## Rattus norvegicus Skic8, Superkiller complex protein 8

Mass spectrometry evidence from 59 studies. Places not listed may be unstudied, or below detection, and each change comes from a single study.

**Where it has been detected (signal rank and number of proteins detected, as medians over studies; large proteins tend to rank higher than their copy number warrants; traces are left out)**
* intestinal fluid | no. 270 of 480 (1 study)
* INS-1E cells | no. 1300 of 10000 (1 study)
* prostate | no. 1000 of 3900 (1 study)
* cultured neuronal cells | no. 1300 of 6300 (1 study)
* submandibular gland | no. 1200 of 4700 (1 study)
* heart primordium | no. 1500 of 7200 (1 study)
* ovary | no. 940 of 2400 (1 study)
* oligodendrocyte precursor cells | no. 1200 of 3400 (1 study)
* primitive heart tube | no. 1700 of 7100 (1 study)
* glomerulus | no. 1600 of 6200 (1 study)
* NR8383 cells | no. 1600 of 6000 (1 study)
* RCS cells | no. 1200 of 3400 (1 study)
* thymus | no. 1300 of 3800 (1 study)
* lateral septum | no. 1300 of 3800 (1 study)
* kidney tubules | no. 1700 of 5900 (1 study)
* astrocytes | no. 1400 of 3700 (1 study)
* kidney | no. 1800 of 6200 (4 studies, 730 to 2500)
* PC12 cells | no. 1400 of 3600 (3 studies, 700 to 1800)
* neurointermediate lobe of pituitary | no. 2000 of 7400 (2 studies, 1800 to 2300)
* hippocampus | no. 1900 of 6800 (4 studies, 1700 to 3500)
* bone marrow mesenchymal stromal cells | no. 2100 of 7300 (1 study)
* lung | no. 1800 of 5100 (3 studies, 1400 to 2600)
* INS-1 cells | no. 1800 of 5000 (1 study)
* frontal cortex | no. 2000 of 5800 (2 studies, 1700 to 2300)
* heart ventricle | no. 1200 of 2100 (1 study)
* INS-1 832/13 cells | no. 1500 of 3200 (1 study)
* liver | no. 1500 of 3400 (7 studies, 130 to 1700)
* spinal cord | no. 2200 of 6200 (3 studies, 1100 to 3500)
* visual cortex | no. 1200 of 1900 (1 study)
* testis | no. 1600 of 3000 (4 studies, 1200 to 2000)
* spleen | no. 1500 of 2600 (1 study)
* cerebellum molecular layer | no. 2200 of 5100 (1 study)
* cerebellar white matter | no. 2200 of 4900 (1 study)
* atrial cardiomyocytes | no. 2100 of 4400 (1 study)
* cardiac fibroblasts | no. 1700 of 2800 (1 study)
* trigeminal ganglion | no. 2400 of 4800 (1 study)
* brain | no. 2300 of 3900 (3 studies, 1700 to 2600)
* cardiomyocytes | no. 2600 of 4700 (2 studies, 1700 to 3600)
* heart left ventricle | no. 2300 of 3600 (2 studies, 2300 to 2400)
* medial amygdala | no. 2700 of 4500 (1 study)
* heart | no. 2800 of 4600 (3 studies, 2600 to 2800)
* cortical neurons | no. 3000 of 4700 (1 study)
* R28 cells | no. 2800 of 4200 (1 study)

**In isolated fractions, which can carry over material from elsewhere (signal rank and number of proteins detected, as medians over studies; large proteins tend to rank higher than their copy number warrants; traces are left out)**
* INS-1E cells, nucleus | no. 900 of 9300 (1 study)
* INS-1E cells, membranes | no. 1400 of 9300 (1 study)
* INS-1E cells, cytoplasm | no. 1300 of 6800 (1 study)

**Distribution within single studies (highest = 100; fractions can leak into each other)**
* testis 100, kidney 71, lung 66, skeletal muscle 50
* fractions of INS-1E cells: nucleus 100, whole 48, cytoplasm 47, membranes 37

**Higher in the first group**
* 3 days of differentiation vs undifferentiated myoblasts — membrane-enriched fraction of rat L6 myoblast cell line differentiated into myotubes — 1.7× (n=3)
* 7-day myotubes vs undifferentiated myoblasts — membrane-enriched fraction of rat L6 myoblast cell line differentiated into myotubes — 2.3× (n=3)
* Torin1 vs untreated, Fam134a/b/c triple knockout — rat RCS chondrosarcoma cells — 1.6× (n=4)

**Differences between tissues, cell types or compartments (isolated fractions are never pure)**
* membrane fraction vs total lysate — Rattus norvegicus INS-1E cells — 1.5× lower (n=3)
* nucleus vs total lysate — Rattus norvegicus INS-1E cells — 1.9× higher (n=3)